Mus musculus Dync2li1 – Cytoplasmic dynein 2 light intermediate chain 1 [Q8K0T2]

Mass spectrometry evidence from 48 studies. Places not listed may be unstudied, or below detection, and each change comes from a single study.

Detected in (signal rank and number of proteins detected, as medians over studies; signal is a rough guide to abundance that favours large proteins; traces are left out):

• round spermatids	no. 1500 of 6100 (2 studies, 1000 to 2100)
• testis	no. 2600 of 5900 (7 studies, 1700 to 6000)
• retina	no. 2900 of 7300 (1 study)
• forebrain	no. 3400 of 7600 (1 study)
• brain endothelial cells	no. 3500 of 7200 (1 study)
• spinal cord neural stem cells	no. 3200 of 5400 (1 study)
• somites	no. 3900 of 7500 (1 study)
• anterior presomitic mesoderm	no. 4000 of 7500 (1 study)
• mini-oocytes	no. 3800 of 6000 (1 study)
• lung adenocarcinoma cells	no. 3700 of 5500 (1 study)
• posterior presomitic mesoderm	no. 4300 of 7400 (1 study)
• muscle stem cells	no. 4200 of 6900 (1 study)
• podocytes	no. 4400 of 7400 (1 study)
• spinal cord stem cell cultures	no. 4500 of 7700 (1 study)
• mIMCD3 cells	no. 3800 of 5400 (1 study)
• embryonic stem cells	no. 4100 of 6200 (2 studies, 3700 to 4500)
• embryonic fibroblasts	no. 5100 of 8800 (3 studies, 4900 to 5900)
• tenocytes	no. 4300 of 6200 (1 study)
• striatum	no. 4800 of 7700 (2 studies, 3600 to 6000)
• spermatogonia	no. 4800 of 7300 (1 study)
• fibroblasts	no. 5100 of 7900 (1 study)
• kidney	no. 5000 of 7400 (4 studies, 3700 to 6600)
• lung	no. 5700 of 9400 (2 studies, 5600 to 5800)
• brain	no. 6400 of 9400 (3 studies, 4200 to 6700)

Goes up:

• 72 h of epiblast-like cell induction vs untreated, in mouse embryonic stem cells (E14TG2a) differentiated towards epiblast-like cells: 2.1× (n=4)
• ethanol vs untreated, in wild-type cells, in mouse kidney medullary (KM) cells: quantified only in WT EtOH (n=3)
• beta-cell Vps41 knockout vs floxed control, in pancreatic islets of female mice: 1.8× (n=3)
• zygotene vs leptotene spermatocytes, in sorted male germ cells from mouse testis: 2.8× (n=3)
• early pachytene vs zygotene spermatocytes, in sorted male germ cells from mouse testis: 4× (n=3)

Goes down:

• Compound 27 Elovl1 inhibitor (5 days) vs vehicle, in cytoplasmic fraction of bone marrow cells from INR leukemic mice co-cultured with bone marrow endothelial cells: 2× (n=3)
• 4 weeks vs 1 week of age, in brain of C57BL/6J mice: 1.7× (n=9)
• Ctu1 knockout vs control, both with 50 nM rapamycin, in mouse EPP2 pancreatic cancer cells with doxycycline-induced Cas9: 1.8× (n=5)
• Elp3 knockout vs control, both with 50 nM rapamycin, in mouse EPP2 pancreatic cancer cells with doxycycline-induced Cas9: 2.2× (n=5)
• CMTR1 conditional knockout (Emx1-Cre) vs wild type, in hippocampus of 10-week-old male mice: 1.5× (n=4)
• Slc6a6 (TauT) knockout vs wild type, in Lin-negative leukemia stem cells sorted from spleens of leukemic mice: 12× (n=5)
• low arginine vs normal arginine medium, both with GCN2iB, in mouse MBEC4 brain microvascular endothelial cells: 2.5× (n=3)
• GCN2iB vs DMSO, in low arginine medium, in mouse MBEC4 brain microvascular endothelial cells: 2.3× (n=3)
• Pkp2 conditional knockout vs control, in right ventricle of mice: 1.5× (n=5)

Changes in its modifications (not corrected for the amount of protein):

• S22 phosphorylation (Q8K0T2): insulin stimulation vs no insulin, both untreated, in 3T3-L1 adipocytes differentiated in culture from fibroblasts: quantified only in control insulin (n=4)
• S22 phosphorylation (Q8K0T2): 4OHT induction of cRAF-ErT2 (2 h) vs non-induced, both with DMSO, in Erk1-knockout, Erk2-null mouse embryonic stem cells expressing analogue-sensitive Erk2 Q103A and inducible cRAF-ErT2: 2.3× higher (n=3)
• S22 phosphorylation (Q8K0T2): 1-NM-PP1 vs DMSO pretreatment, both with 4OHT induction, in Erk1-knockout, Erk2-null mouse embryonic stem cells expressing analogue-sensitive Erk2 Q103A and inducible cRAF-ErT2: 2.6× lower (n=3)